Title: Proteome of mouse Hoxb8-derived macrophages carrying a control guide RNA [1-230 of 5983]

Myeloid progenitors from C57BL/6 mice were kept proliferating by an estrogen-dependent Hoxb8 construct in GM-CSF, then differentiated into macrophages in culture. These control cells carry a CRISPR guide against Renilla luciferase (sgRen), which has no target in the mouse genome. Whole-cell lysates were measured by label-free data-independent acquisition.

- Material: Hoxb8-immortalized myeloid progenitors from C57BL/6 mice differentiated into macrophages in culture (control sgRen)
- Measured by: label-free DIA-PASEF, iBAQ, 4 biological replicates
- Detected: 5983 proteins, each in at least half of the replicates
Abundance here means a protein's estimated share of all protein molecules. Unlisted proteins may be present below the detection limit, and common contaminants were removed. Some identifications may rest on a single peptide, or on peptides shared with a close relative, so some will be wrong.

1. H4c1 Histone H4 | 14000 ppm
2. Vim Vimentin | 10000 ppm
3. Cfl1 Cofilin-1 | 8600 ppm
4. Lyz2 Lysozyme C-2 | 8400 ppm
5. Gapdh Glyceraldehyde-3-phosphate dehydrogenase | 7800 ppm
6. Eno1 Alpha-enolase | 7500 ppm
7. Tubb4b Tubulin beta-4B chain | 7000 ppm
8. Pkm Pyruvate kinase PKM | 6600 ppm
9. Ppia Peptidyl-prolyl cis-trans isomerase A | 6400 ppm
10. Eef1a1 Elongation factor 1-alpha 1 | 6200 ppm
11. Pfn1 Profilin-1 | 6200 ppm
12. Fabp5 Fatty acid-binding protein 5 | 6000 ppm
13. Capg capping protein (Actin filament), Gelsolin-like | 5600 ppm
14. S100a10 Protein S100-A10 | 5600 ppm
15. Lcp1 Plastin-2 | 5300 ppm
16. Aldoa Fructose-bisphosphate aldolase A | 5300 ppm
17. Anxa2 Annexin A2 | 5200 ppm
18. Rhoa Transforming protein RhoA | 5200 ppm
19. Hspa8 Heat shock cognate 71 kDa protein | 5100 ppm
20. Tagln2 Transgelin-2 | 5000 ppm
21. Lgals1 Galectin-1 | 4800 ppm
22. S100a4 S100 calcium binding protein A4 | 4700 ppm
23. Prdx5 Peroxiredoxin-5, mitochondrial | 4600 ppm
24. Anxa5 Annexin A5 | 4600 ppm
25. Tmsb4x Thymosin beta-4 | 4400 ppm
26. Anxa1 Annexin A1 | 4300 ppm
27. Mif Macrophage migration inhibitory factor | 4300 ppm
28. Tuba1b Tubulin alpha-1B chain | 4200 ppm
29. Prdx1 Peroxiredoxin-1 | 4200 ppm
30. Pgam1 Phosphoglycerate mutase 1 | 4100 ppm
31. Ldha L-lactate dehydrogenase A chain | 4000 ppm
32. Pgk1 Phosphoglycerate kinase 1 | 3900 ppm
33. Tpi1 Triosephosphate isomerase | 3900 ppm
34. Hspa5 Endoplasmic reticulum chaperone BiP | 3800 ppm
35. S100a6 Protein S100-A6 | 3700 ppm
36. Arhgdia Rho GDP-dissociation inhibitor 1 | 3700 ppm
37. Nme1 Nucleoside diphosphate kinase A | 3600 ppm
38. Rps27a Ubiquitin-ribosomal protein eS31 fusion protein | 3600 ppm
39. Ctsd Cathepsin D | 3600 ppm
40. P4hb Protein disulfide-isomerase | 3500 ppm
41. Myl6 Myosin light polypeptide 6 | 3500 ppm
42. Txn Thioredoxin | 3400 ppm
43. Rps14 Small ribosomal subunit protein uS11 | 3400 ppm
44. Pdia3 Protein disulfide-isomerase A3 | 3400 ppm
45. Actr2 Actin-related protein 2 | 3300 ppm
46. Atp5f1b ATP synthase F(1) complex catalytic subunit beta, mitochondrial | 3200 ppm
47. Ctsb Cathepsin B | 3100 ppm
48. Mdh2 Malate dehydrogenase, mitochondrial | 3100 ppm
49. S100a11 Protein S100-A11 | 3100 ppm
50. Slc25a5 ADP/ATP translocase 2 | 3000 ppm
51. Pgd 6-phosphogluconate dehydrogenase, decarboxylating | 3000 ppm
52. Npc2 NPC intracellular cholesterol transporter 2 | 2800 ppm
53. Rac1 Ras-related C3 botulinum toxin substrate 1 | 2700 ppm
54. Rpl14 Large ribosomal subunit protein eL14 | 2700 ppm
55. H1-3 Histone H1.3 | 2700 ppm
56. Vat1 Synaptic vesicle membrane protein VAT-1 homolog | 2600 ppm
57. Hsp90ab1 Heat shock protein HSP 90-beta | 2600 ppm
58. Rnh1 Ribonuclease inhibitor | 2500 ppm
59. Cndp2 Cytosolic non-specific dipeptidase | 2500 ppm
60. Arpc3 Actin-related protein 2/3 complex subunit 3 | 2500 ppm
61. Sh3bgrl3 SH3 domain-binding glutamic acid-rich-like protein 3 | 2400 ppm
62. Efhd2 EF hand domain containing 2 | 2400 ppm
63. Clic1 Chloride intracellular channel protein 1 | 2400 ppm
64. Coro1a Coronin-1A | 2400 ppm
65. Cox7a2 Cytochrome c oxidase subunit 7A2, mitochondrial | 2300 ppm
66. Gdi2 Rab GDP dissociation inhibitor beta | 2300 ppm
67. G6pdx Glucose-6-phosphate 1-dehydrogenase X | 2300 ppm
68. Mtpn Myotrophin | 2300 ppm
69. Calr Calreticulin | 2300 ppm
70. Cstb Cystatin-B | 2300 ppm
71. Anxa6 Annexin A6 | 2300 ppm
72. Cox6b1 Cytochrome c oxidase subunit 6B1 | 2200 ppm
73. Rpl27a Large ribosomal subunit protein uL15 | 2200 ppm
74. Atp5mf ATP synthase F(0) complex subunit f, mitochondrial | 2200 ppm
75. Myh9 Myosin-9 | 2200 ppm
76. Gpi Glucose-6-phosphate isomerase | 2100 ppm
77. Aldh2 Aldehyde dehydrogenase, mitochondrial | 2100 ppm
78. Rpl4 Large ribosomal subunit protein uL4 | 2100 ppm
79. Rps17 Small ribosomal subunit protein eS17 | 2100 ppm
80. Sod1 Superoxide dismutase [Cu-Zn] | 2100 ppm
81. Cotl1 Coactosin-like protein | 2100 ppm
82. Cycs Cytochrome c, somatic | 2100 ppm
83. Rpl21 Large ribosomal subunit protein eL21 | 2100 ppm
84. Rpl10 Large ribosomal subunit protein uL16 | 2000 ppm
85. Tpm3 Tropomyosin 3, gamma | 2000 ppm
86. Arpc4 Actin-related protein 2/3 complex subunit 4 | 2000 ppm
87. Ywhab 14-3-3 protein beta/alpha | 2000 ppm
88. Pld4 5'-3' exonuclease PLD4 | 2000 ppm
89. Tmsb10 Thymosin beta-10 | 2000 ppm
90. Rplp1 Large ribosomal subunit protein P1 | 2000 ppm
91. Rps9 Small ribosomal subunit protein uS4 | 2000 ppm
92. B2m Beta-2-microglobulin | 2000 ppm
93. Hsp90b1 Endoplasmin | 2000 ppm
94. Rpl36 Large ribosomal subunit protein eL36 | 2000 ppm
95. Ube2l3 Ubiquitin-conjugating enzyme E2 L3 | 2000 ppm
96. Rplp2 Large ribosomal subunit protein P2 | 2000 ppm
97. Rpl17 Large ribosomal subunit protein uL22 | 2000 ppm
98. Tkt Transketolase | 1900 ppm
99. Rdx Radixin | 1900 ppm
100. Actr3 Actin-related protein 3 | 1900 ppm
101. Mtco2 Cytochrome c oxidase subunit 2 | 1900 ppm
102. Eef2 Elongation factor 2 | 1900 ppm
103. Atp5me ATP synthase F(0) complex subunit e, mitochondrial | 1900 ppm
104. Rpl22 Large ribosomal subunit protein eL22 | 1900 ppm
105. Ifitm3 Interferon-induced transmembrane protein 3 | 1900 ppm
106. Arf3 ADP-ribosylation factor 3 | 1800 ppm
107. Rab7a Ras-related protein Rab-7a | 1800 ppm
108. Cs Citrate synthase, mitochondrial | 1800 ppm
109. Rps27l Small ribosomal subunit protein eS27-like | 1800 ppm
110. Msn Moesin | 1800 ppm
111. Rpsa Small ribosomal subunit protein uS2 | 1800 ppm
112. Hnrnpa2b1 Heterogeneous nuclear ribonucleoproteins A2/B1 | 1800 ppm
113. Anxa4 Annexin A4 | 1800 ppm
114. Atp6v1a V-type proton ATPase catalytic subunit A | 1800 ppm
115. Cmpk1 UMP-CMP kinase | 1800 ppm
116. Rps19 Small ribosomal subunit protein eS19 | 1800 ppm
117. Rpl7 Large ribosomal subunit protein uL30 | 1800 ppm
118. Hnrnpa3 Heterogeneous nuclear ribonucleoprotein A3 | 1800 ppm
119. Rps7 Small ribosomal subunit protein eS7 | 1700 ppm
120. Ndufa4 Cytochrome c oxidase subunit NDUFA4 | 1700 ppm
121. Gsn Gelsolin | 1700 ppm
122. Rps3a Small ribosomal subunit protein eS1 | 1700 ppm
123. Mdh1 Malate dehydrogenase, cytoplasmic | 1700 ppm
124. Arhgdib Rho GDP-dissociation inhibitor 2 | 1700 ppm
125. Atp5f1a ATP synthase F(1) complex subunit alpha, mitochondrial | 1700 ppm
126. Rap1a Ras-related protein Rap-1A | 1700 ppm
127. Myl12b Myosin regulatory light chain 12B | 1700 ppm
128. Cap1 Adenylyl cyclase-associated protein 1 | 1600 ppm
129. Gnai2 Guanine nucleotide-binding protein G(i) subunit alpha-2 | 1600 ppm
130. Capzb F-actin-capping protein subunit beta | 1600 ppm
131. Erp29 Endoplasmic reticulum resident protein 29 | 1600 ppm
132. Gusb Beta-glucuronidase | 1600 ppm
133. Stom Stomatin | 1600 ppm
134. Hmgb2 High mobility group protein B2 | 1600 ppm
135. Nme2 Nucleoside diphosphate kinase B | 1600 ppm
136. Tpd52 Tumor protein D52 | 1600 ppm
137. Rpl30 Large ribosomal subunit protein eL30 | 1600 ppm
138. Rps15a Small ribosomal subunit protein uS8 | 1600 ppm
139. Ran GTP-binding nuclear protein Ran | 1600 ppm
140. Cd14 Monocyte differentiation antigen CD14 | 1600 ppm
141. Capza1 F-actin-capping protein subunit alpha | 1500 ppm
142. Rps6 Small ribosomal subunit protein eS6 | 1500 ppm
143. Atp5po ATP synthase peripheral stalk subunit OSCP, mitochondrial | 1500 ppm
144. Idh1 Isocitrate dehydrogenase [NADP] cytoplasmic | 1500 ppm
145. Atp5pd ATP synthase peripheral stalk subunit d, mitochondrial | 1500 ppm
146. Eif5a Eukaryotic translation initiation factor 5A-1 | 1500 ppm
147. Rps5 Small ribosomal subunit protein uS7 | 1500 ppm
148. Sh3bgrl Adapter Sh3bgrl | 1500 ppm
149. Arpc5 Actin-related protein 2/3 complex subunit 5 | 1500 ppm
150. Ywhah 14-3-3 protein eta | 1500 ppm
151. Iqgap1 Ras GTPase-activating-like protein IQGAP1 | 1500 ppm
152. Rps4x Small ribosomal subunit protein eS4 | 1500 ppm
153. Rps8 Small ribosomal subunit protein eS8 | 1500 ppm
154. Tpt1 Translationally-controlled tumor protein | 1500 ppm
155. Ywhaz 14-3-3 protein zeta/delta | 1500 ppm
156. Rps3 Small ribosomal subunit protein uS3 | 1500 ppm
157. Actn4 Alpha-actinin-4 | 1500 ppm
158. Cox4i1 Cytochrome c oxidase subunit 4 isoform 1, mitochondrial | 1400 ppm
159. Atox1 Copper transport protein ATOX1 | 1400 ppm
160. Rac2 Ras-related C3 botulinum toxin substrate 2 | 1400 ppm
161. Ftl1 Ferritin | 1400 ppm
162. Ywhae 14-3-3 protein epsilon | 1400 ppm
163. Akr1a1 Aldo-keto reductase family 1 member A1 | 1400 ppm
164. H1-5 Histone H1.5 | 1400 ppm
165. Cdc42 Cell division control protein 42 homolog | 1400 ppm
166. Vcp Transitional endoplasmic reticulum ATPase | 1400 ppm
167. Rab5c Ras-related protein Rab-5C | 1400 ppm
168. Rpl10a Large ribosomal subunit protein uL1 | 1400 ppm
169. Lrrc59 Leucine-rich repeat-containing protein 59 | 1400 ppm
170. Rps21 Small ribosomal subunit protein eS21 | 1400 ppm
171. Rpl26 Large ribosomal subunit protein uL24 | 1400 ppm
172. Hmgb3 High mobility group protein B3 | 1400 ppm
173. Rpl7a Large ribosomal subunit protein eL8 | 1300 ppm
174. Rab1a Ras-related protein Rab-1A | 1300 ppm
175. Wdr1 WD repeat-containing protein 1 | 1300 ppm
176. Blvra Biliverdin reductase A | 1300 ppm
177. Rps20 Small ribosomal subunit protein uS10 | 1300 ppm
178. Esyt1 Extended synaptotagmin-1 | 1300 ppm
179. Lmna Prelamin-A/C | 1300 ppm
180. Prdx2 Peroxiredoxin-2 | 1300 ppm
181. Sod2 Superoxide dismutase [Mn], mitochondrial | 1200 ppm
182. Ube2n Ubiquitin-conjugating enzyme E2 N | 1200 ppm
183. Cstdc4 Cystatin domain containing 4 | 1200 ppm
184. Arpc2 Actin-related protein 2/3 complex subunit 2 | 1200 ppm
185. Capza2 F-actin-capping protein subunit alpha-2 | 1200 ppm
186. Rpl6 Large ribosomal subunit protein eL6 | 1200 ppm
187. Tubb2a Tubulin beta-2A chain | 1200 ppm
188. Vdac2 Voltage-dependent anion-selective channel protein 2 | 1200 ppm
189. Aprt Adenine phosphoribosyltransferase | 1100 ppm
190. Rpl24 Large ribosomal subunit protein eL24 | 1100 ppm
191. Rack1 Small ribosomal subunit protein RACK1 | 1100 ppm
192. Rps11 Small ribosomal subunit protein uS17 | 1100 ppm
193. Rpl12 Large ribosomal subunit protein uL11 | 1100 ppm
194. Rpl13 Large ribosomal subunit protein eL13 | 1100 ppm
195. Rhog Rho-related GTP-binding protein RhoG | 1100 ppm
196. Rpl3 Large ribosomal subunit protein uL3 | 1100 ppm
197. Srsf3 Serine/arginine-rich splicing factor 3 | 1100 ppm
198. Gpnmb Transmembrane glycoprotein NMB | 1100 ppm
199. Rpl23 Large ribosomal subunit protein uL14 | 1100 ppm
200. Ptpn6 Tyrosine-protein phosphatase non-receptor type 6 | 1100 ppm
201. Capns1 Calpain small subunit 1 | 1100 ppm
202. Cox6c Cytochrome c oxidase subunit 6C | 1100 ppm
203. Got2 Aspartate aminotransferase, mitochondrial | 1100 ppm
204. Manf Mesencephalic astrocyte-derived neurotrophic factor | 1100 ppm
205. Macroh2a1 Core histone macro-H2A.1 | 1100 ppm
206. Rpl27 Large ribosomal subunit protein eL27 | 1100 ppm
207. Atp6v1b2 V-type proton ATPase subunit B, brain isoform | 1100 ppm
208. Hpcal1 Hippocalcin-like protein 1 | 1100 ppm
209. Hnrnpd Heterogeneous nuclear ribonucleoprotein D0 | 1100 ppm
210. F13a1 Coagulation factor XIII A chain | 1000 ppm
211. Hint1 Adenosine 5'-monophosphoramidase HINT1 | 1000 ppm
212. Oat Ornithine aminotransferase, mitochondrial | 1000 ppm
213. Gpx1 Glutathione peroxidase 1 | 1000 ppm
214. Acaa1a 3-ketoacyl-CoA thiolase A, peroxisomal | 1000 ppm
215. Tmed10 Transmembrane emp24 domain-containing protein 10 | 1000 ppm
216. Prdx6 Peroxiredoxin-6 | 1000 ppm
217. Atp5mg ATP synthase F(0) complex subunit g, mitochondrial | 1000 ppm
218. Rplp0 Large ribosomal subunit protein uL10 | 1000 ppm
219. Hnrnpu Heterogeneous nuclear ribonucleoprotein U | 1000 ppm
220. Hspd1 60 kDa heat shock protein, mitochondrial | 1000 ppm
221. Hspa9 Stress-70 protein, mitochondrial | 1000 ppm
222. Ckb Creatine kinase B-type | 1000 ppm
223. Anp32b Acidic leucine-rich nuclear phosphoprotein 32 family member B | 1000 ppm
224. Glrx Glutaredoxin-1 | 1000 ppm
225. Plp2 Proteolipid protein 2 | 1000 ppm
226. Lsp1 Lymphocyte-specific protein 1 | 1000 ppm
227. Pafah1b2 Platelet-activating factor acetylhydrolase IB subunit alpha2 | 990 ppm
228. Ywhag 14-3-3 protein gamma | 990 ppm
229. Ctsz Cathepsin Z | 980 ppm
230. Cox5a Cytochrome c oxidase subunit 5A, mitochondrial | 980 ppm

Glycolytic enzymes, actin-regulating proteins such as cofilin, profilin and plastin-2, and vimentin dominate the most abundant proteins. Lysozyme C-2, several S100 proteins, annexins and the lysosomal cathepsins D and B reflect the macrophage identity of the cells. The four replicates are cultures of a single immortalized progenitor line, not cells from separate mice.